Title: Protein composition of gonadal adipose tissue from NSG mice (rows 1–457 of 6411)

This is visceral fat from around the gonads of immunodeficient NSG mice, which lack T, B and NK cells. The mice had been given vehicle, wild-type L-asparaginase or its Q59L variant over eight days, and the conditions are pooled here. Asparaginase depletes circulating asparagine; the wild-type enzyme also hydrolyses glutamine, an activity the Q59L variant is designed to reduce.

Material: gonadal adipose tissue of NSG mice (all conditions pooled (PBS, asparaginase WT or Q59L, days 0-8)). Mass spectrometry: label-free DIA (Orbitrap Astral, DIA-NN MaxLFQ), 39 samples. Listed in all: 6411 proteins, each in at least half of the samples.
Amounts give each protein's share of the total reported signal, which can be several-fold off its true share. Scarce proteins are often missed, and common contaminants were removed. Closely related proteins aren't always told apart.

rank	gene_name	abundance (%)	detected_in
1	Fabp4	4.3	39/39
2	Hbb-bs	3.4	39/39
3	Ca3	3.3	39/39
4	Hba	2.7	39/39
5	Vim	0.98	39/39
6	Actb/Actg1	0.97	39/39
7	Alb	0.92	39/39
8	Dbi	0.84	39/39
9	Ces1d	0.73	39/39
10	Serpina1b	0.7	39/39
11	Atp5f1b	0.47	39/39
12	Ppia	0.46	39/39
13	Calm1/Calm2/Calm3	0.46	39/39
14	Aldoa	0.44	39/39
15	Cav1	0.44	39/39
16	Plin1	0.44	39/39
17	Eef1a1	0.43	39/39
18	H4c1	0.43	39/39
19	Cd36	0.42	39/39
20	Serpina3k	0.42	39/39
21	Acsl1	0.41	39/39
22	Ldha	0.4	39/39
23	Aoc3	0.4	39/39
24	Prdx1	0.39	39/39
25	Gapdh	0.39	39/39
26	Hspa5	0.38	39/39
27	Cavin1	0.37	39/39
28	H1-4	0.37	39/39
29	Cyb5a	0.36	39/39
30	Mdh1	0.35	39/39
31	Cavin2	0.35	39/39
32	Atp5f1a	0.35	39/39
33	Ywhag	0.35	39/39
34	Apoa1	0.34	39/39
35	Anxa5	0.34	39/39
36	Mdh2	0.33	39/39
37	Gpd1	0.33	39/39
38	Ehd2	0.33	39/39
39	Anxa2	0.33	39/39
40	Ywhab	0.32	39/39
41	Fasn	0.31	39/39
42	Eno1	0.31	39/39
43	Aldh2	0.31	39/39
44	Plin4	0.3	39/39
45	Anxa6	0.29	39/39
46	Etfa	0.27	39/39
47	Pc	0.27	39/39
48	Prdx5	0.27	39/39
49	Acadm	0.26	39/39
50	Scp2	0.25	39/39
51	Cat	0.24	39/39
52	Gstm1	0.24	39/39
53	Lum	0.24	39/39
54	Slc25a5	0.24	39/39
55	Cox5b	0.24	39/39
56	Hpx	0.24	39/39
57	S100a10	0.23	39/39
58	Pdia3	0.23	39/39
59	Hspa8	0.23	39/39
60	Serpina1a/Serpina1c	0.23	39/39
61	Hsp90ab1	0.23	39/39
62	Col1a2	0.22	39/39
63	Hspe1	0.22	39/39
64	Gstz1	0.22	39/39
65	Sncg	0.22	39/39
66	Mgll	0.22	39/39
67	Cyp2e1	0.22	39/39
68	Col1a1	0.21	39/39
69	Actg2	0.21	39/39
70	Tubb4b	0.21	39/39
71	Ahnak	0.21	39/39
72	Ttr	0.21	39/39
73	Aldh6a1	0.2	39/39
74	Dcn	0.2	39/39
75	Gnb1	0.19	39/39
76	Me1	0.19	39/39
77	Prdx2	0.19	39/39
78	Idh1	0.19	39/39
79	Tuba1a	0.19	39/39
80	Etfb	0.19	39/39
81	Tuba4a	0.18	39/39
82	Hadh	0.18	39/39
83	Prdx4	0.18	39/39
84	Cs	0.18	39/39
85	Pgd	0.17	39/39
86	Tpi1	0.17	39/39
87	Prdx6	0.17	39/39
88	H2bc18	0.17	39/39
89	Fabp5	0.17	39/39
90	St13	0.17	39/39
91	Ca2	0.17	39/39
92	Txn	0.16	39/39
93	Hsd17b4	0.16	39/39
94	Nme1	0.16	39/39
95	Ywhae	0.16	39/39
96	Pgk1	0.16	39/39
97	Ywhaz	0.16	39/39
98	Ctsd	0.16	39/39
99	Ogn	0.15	39/39
100	Mtco2	0.15	39/39
101	Lipe	0.15	39/39
102	Pkm	0.15	39/39
103	Msn	0.15	39/39
104	Fbn1	0.15	39/39
105	Adipoq	0.15	39/39
106	P4hb	0.15	39/39
107	Acta1	0.15	39/39
108	Ctsb	0.14	39/39
109	Myl6	0.14	39/39
110	Vcp	0.14	39/39
111	Glul	0.14	39/39
112	Col15a1	0.14	39/39
113	Tkt	0.14	39/39
114	Pzp	0.14	39/39
115	C4b	0.14	39/39
116	Aco2	0.14	39/39
117	Hnrnpa2b1	0.14	39/39
118	B2m	0.13	39/39
119	Calr	0.13	39/39
120	Kng1	0.13	39/39
121	Gpx3	0.13	39/39
122	Cox4i1	0.13	39/39
123	Prelp	0.13	39/39
124	Ephx2	0.13	39/39
125	Rplp2	0.13	39/39
126	Gpx1	0.13	39/39
127	Hspa9	0.13	39/39
128	Apoa4	0.13	39/39
129	Rps27a	0.13	39/39
130	Taldo1	0.12	39/39
131	Arf5	0.12	39/39
132	Ces1f	0.12	39/39
133	C3	0.12	39/39
134	Mgst1	0.12	39/39
135	Nid1	0.12	39/39
136	Gpi	0.12	39/39
137	Pfn1	0.12	39/39
138	Decr1	0.12	39/39
139	G6pdx	0.12	39/39
140	Gsn	0.12	39/39
141	Tpt1	0.12	39/39
142	Ddt	0.12	39/39
143	Acat1	0.11	39/39
144	H1-2	0.11	39/39
145	Slc25a4	0.11	39/39
146	Atp5mf	0.11	39/39
147	Ldhb	0.11	39/39
148	Echs1	0.11	39/39
149	Ivd	0.11	39/39
150	Ak2	0.11	39/39
151	Acaa1a	0.11	39/39
152	Ehd1	0.11	39/39
153	Cpt2	0.11	39/39
154	Fkbp1a	0.11	39/39
155	Rab1a	0.11	39/39
156	Slc25a1	0.11	39/39
157	Cyb5r3	0.11	39/39
158	Ndufa4	0.11	39/39
159	Acads	0.1	39/39
160	Hspd1	0.1	39/39
161	Pdhb	0.1	39/39
162	Eif4a1	0.1	39/39
163	Prxl2a	0.1	39/39
164	Myo1c	0.1	39/39
165	Hadhb	0.1	39/39
166	Ces1c	0.1	39/39
167	Hspg2	0.1	39/39
168	Uqcrc1	0.1	39/39
169	Pebp1	0.1	39/39
170	Idh3a	0.099	39/39
171	Ptms	0.099	39/39
172	Dld	0.098	39/39
173	Selenbp1	0.098	39/39
174	Sod1	0.098	39/39
175	Apmap	0.097	39/39
176	Pck1	0.097	39/39
177	Asb6	0.097	39/39
178	Lman2	0.096	39/39
179	Anxa1	0.095	39/39
180	Rps3	0.095	39/39
181	Hibadh	0.094	39/39
182	Hadha	0.094	39/39
183	Atp5f1c	0.093	39/39
184	Mug1	0.093	39/39
185	Pgam1	0.092	39/39
186	Ppa1	0.091	39/39
187	Hnrnpk	0.091	39/39
188	Sptan1	0.091	39/39
189	Cox7a2	0.09	39/39
190	Rack1	0.09	39/39
191	Col6a2	0.089	39/39
192	Psma7	0.088	39/39
193	Adh1	0.088	39/39
194	Cfl2	0.087	39/39
195	Rps28	0.087	39/39
196	Pgm1	0.087	39/39
197	Actn4	0.086	39/39
198	Lamb1	0.086	39/39
199	Phgdh	0.085	39/39
200	Cfl1	0.085	39/39
201	Fah	0.083	39/39
202	Gsta3	0.083	39/39
203	Myl9	0.083	39/39
204	Hsp90b1	0.082	39/39
205	Ptma	0.082	39/39
206	Vcl	0.081	39/39
207	Rab35	0.081	39/39
208	Slc27a1	0.081	39/39
209	Lcp1	0.08	39/39
210	H1-0	0.08	39/39
211	Lmna	0.08	39/39
212	Atp5po	0.08	39/39
213	Orm1	0.08	39/39
214	Tagln2	0.08	39/39
215	Tpm1	0.08	39/39
216	Cndp2	0.079	39/39
217	Tagln	0.079	39/39
218	Alad	0.079	39/39
219	Lgals1	0.079	39/39
220	Pdia4	0.079	39/39
221	Hspb1	0.079	39/39
222	Hnrnpa3	0.078	39/39
223	Hibch	0.078	39/39
224	Cmbl	0.078	39/39
225	Glud1	0.077	39/39
226	Pdha1	0.077	39/39
227	Acox1	0.077	39/39
228	Acadl	0.076	39/39
229	Gstm2	0.076	39/39
230	Bcat2	0.076	39/39
231	Rpl14	0.075	39/39
232	Echdc1	0.075	39/39
233	Ran	0.075	39/39
234	Cox5a	0.074	39/39
235	Mcam	0.074	39/39
236	Ugt1a6	0.074	39/39
237	Eef2	0.074	39/39
238	Pgls	0.074	39/39
239	Crat	0.074	39/39
240	Slc25a3	0.074	39/39
241	Arhgdia	0.074	39/39
242	Atp5f1d	0.074	39/39
243	Ppib	0.074	39/39
244	Tmsb4x	0.073	39/39
245	Ndufs3	0.071	39/39
246	Uqcrc2	0.071	39/39
247	Sptbn1	0.071	39/39
248	Oxct1	0.07	39/39
249	Aldh1l1	0.07	39/39
250	Q91V76	0.07	39/39
251	Aldh1a1	0.07	39/39
252	Gstp1	0.069	39/39
253	Rps12	0.069	39/39
254	Sod3	0.069	39/39
255	Sdha	0.069	39/39
256	Sdhb	0.069	39/39
257	Fgb	0.068	39/39
258	Tufm	0.068	39/39
259	Gc	0.068	39/39
260	Rpl27a	0.067	39/39
261	Flna	0.067	39/39
262	H2az1/H2az2	0.067	39/39
263	Kdm2b	0.067	39/39
264	Cav2	0.066	39/39
265	Cox7c	0.066	39/39
266	Atox1	0.066	39/39
267	Csad	0.065	39/39
268	Por	0.065	39/39
269	Sri	0.064	39/39
270	Atp5pd	0.064	39/39
271	Bgn	0.064	39/39
272	Hmgb1	0.063	39/39
273	Slc39a11	0.063	39/39
274	Fh	0.062	39/39
275	Col6a1	0.062	39/39
276	Lamc1	0.062	39/39
277	Gdi2	0.062	39/39
278	Aldh3b2	0.062	39/39
279	Ca1	0.062	39/39
280	Rps16	0.061	39/39
281	Rpl18	0.061	39/39
282	Acadvl	0.061	39/39
283	Aldh1a7	0.061	39/39
284	Ndufv2	0.061	39/39
285	Fgg	0.06	39/39
286	Rab11b	0.06	39/39
287	Prdx3	0.06	39/39
288	Rpl6	0.06	39/39
289	Anxa3	0.06	39/39
290	Dlat	0.059	39/39
291	Mif	0.059	39/39
292	Eci1	0.059	39/39
293	Atp5pf	0.059	39/39
294	Tmem43	0.058	39/39
295	Tubb5	0.058	39/39
296	Rpl17	0.058	39/39
297	Myl12b	0.057	39/39
298	Hprt1	0.057	39/39
299	Cycs	0.057	39/39
300	Ogdh	0.057	39/39
301	Serpinh1	0.056	39/39
302	Abhd5	0.056	39/39
303	Ahsg	0.056	39/39
304	Psma4	0.056	39/39
305	Uba1	0.056	39/39
306	Lasp1	0.055	39/39
307	Fga	0.055	39/39
308	Sar1b	0.055	39/39
309	Ca5b	0.055	39/39
310	Akr1a1	0.054	39/39
311	Cltc	0.054	39/39
312	Psma6	0.054	39/39
313	Rps3a	0.054	39/39
314	Tgm2	0.054	39/39
315	Xdh	0.054	39/39
316	Ncl	0.053	39/39
317	Nap1l1	0.053	39/39
318	Dpysl2	0.053	39/39
319	Cp	0.053	39/39
320	Lama4	0.052	39/39
321	Tpm3	0.052	39/39
322	Atp5me	0.052	39/39
323	Usp5	0.051	39/39
324	Psat1	0.051	39/39
325	Col4a2	0.051	39/39
326	Clybl	0.051	39/39
327	Rpl22	0.051	39/39
328	Mccc2	0.051	39/39
329	Sh3bgrl	0.051	39/39
330	Hsd17b10	0.051	39/39
331	Etfdh	0.05	39/39
332	Immt	0.05	39/39
333	Aldh9a1	0.05	39/39
334	Ckb	0.05	39/39
335	Carhsp1	0.05	39/39
336	Rpl13	0.05	39/39
337	Dbt	0.05	39/39
338	Fkbp2	0.05	39/39
339	Ndufs1	0.049	39/39
340	Myh9	0.049	39/39
341	Ppp2r1a	0.049	39/39
342	F13a1	0.049	39/39
343	Rps9	0.049	39/39
344	Psmb6	0.049	39/39
345	Tpm2	0.049	39/39
346	Rps21	0.049	39/39
347	Marcks	0.048	39/39
348	Bckdha	0.048	39/39
349	H1-5	0.048	39/39
350	Cmpk1	0.048	39/39
351	Tpp1	0.048	39/39
352	Apoe	0.047	39/39
353	Rps15a	0.047	39/39
354	Pon3	0.047	39/39
355	Acaa2	0.047	39/39
356	Rps14	0.047	39/39
357	Wdr1	0.047	39/39
358	Hint1	0.046	39/39
359	Arpc4	0.046	39/39
360	Nid2	0.046	39/39
361	Gda	0.046	39/39
362	Sod2	0.046	39/39
363	Npm1	0.046	39/39
364	Pnp	0.045	39/39
365	Col6a5	0.045	39/39
366	Capza2	0.045	39/39
367	Hnrnpa1	0.045	39/39
368	Ndufa10	0.045	39/39
369	Phb1	0.045	39/39
370	Stip1	0.045	39/39
371	Aacs	0.045	39/39
372	Bsg	0.045	39/39
373	Agpat2	0.044	39/39
374	Col6a3	0.044	39/39
375	Rps10	0.044	39/39
376	Pcca	0.044	39/39
377	Tmt1a	0.044	39/39
378	Ndufs4	0.044	39/39
379	Ces1	0.044	39/39
380	Pea15	0.044	39/39
381	Actn1	0.044	39/39
382	Hsd17b12	0.044	39/39
383	Pccb	0.044	39/39
384	Psme1	0.044	39/39
385	Rpl23a	0.044	39/39
386	Rpsa	0.043	39/39
387	Pcbp1	0.043	39/39
388	Uqcrfs1	0.043	39/39
389	H2-L	0.043	39/39
390	Psma5	0.043	39/39
391	Bcap31	0.043	39/39
392	Pygb	0.043	39/39
393	Myh11	0.043	39/39
394	Glrx3	0.043	39/39
395	Rpl7a	0.043	39/39
396	Esyt1	0.043	39/39
397	Nme2	0.043	39/39
398	Mtarc2	0.043	39/39
399	Phb2	0.043	39/39
400	Grhpr	0.042	39/39
401	H6pd	0.042	39/39
402	Serpinb6	0.042	39/39
403	Hnrnpd	0.042	39/39
404	Idh2	0.042	39/39
405	Retn	0.042	39/39
406	Esd	0.042	39/39
407	Hsp90aa1	0.042	39/39
408	Hsdl2	0.042	39/39
409	Chp1	0.042	39/39
410	Vdac2	0.042	39/39
411	Ganab	0.041	39/39
412	Rps18	0.041	39/39
413	Anxa4	0.041	39/39
414	Aco1	0.041	39/39
415	Gnas	0.041	39/39
416	Dstn	0.041	39/39
417	Psmb7	0.041	39/39
418	Ube2n	0.041	39/39
419	Ppp2cb	0.041	39/39
420	Cstb	0.041	39/39
421	Tst	0.041	39/39
422	Actr2	0.041	39/39
423	Acad11	0.04	39/39
424	Gsto1	0.04	39/39
425	Gpt	0.04	39/39
426	Ncbp2as2	0.04	35/39
427	Psmb4	0.04	39/39
428	Atp5pb	0.04	39/39
429	Ywhah	0.04	39/39
430	Rps2	0.04	39/39
431	Ndufa13	0.04	39/39
432	Cavin3	0.04	39/39
433	Krt19	0.04	39/39
434	Epb41l2	0.04	39/39
435	Cbr1	0.039	39/39
436	Fetub	0.039	39/39
437	Arf4	0.039	39/39
438	Nedd8	0.039	39/39
439	Eef1d	0.039	39/39
440	Blvrb	0.039	39/39
441	Rps25	0.039	39/39
442	Ndufs2	0.039	39/39
443	Gpat3	0.039	39/39
444	Nedd4	0.039	39/39
445	Glo1	0.039	39/39
446	Vdac1	0.038	39/39
447	Rnh1	0.038	39/39
448	Dhdh	0.038	39/39
449	Cdc42	0.038	39/39
450	Rbm3	0.038	39/39
451	Hp	0.038	39/39
452	Gstk1	0.038	39/39
453	Aldh4a1	0.038	39/39
454	Cct2	0.038	39/39
455	Psmb1	0.037	39/39
456	Psma3	0.037	39/39
457	Ywhaq	0.037	39/39

FABP4 and carbonic anhydrase 3 rank first and third, with perilipin-1 and perilipin-4, CD36 and ACSL1 also near the top, as expected for adipocytes. Caveolin-1, cavin-1, cavin-2 and EHD2 point to the caveolae that are abundant in fat cell membranes. Haemoglobin ranks high, so part of the signal comes from blood.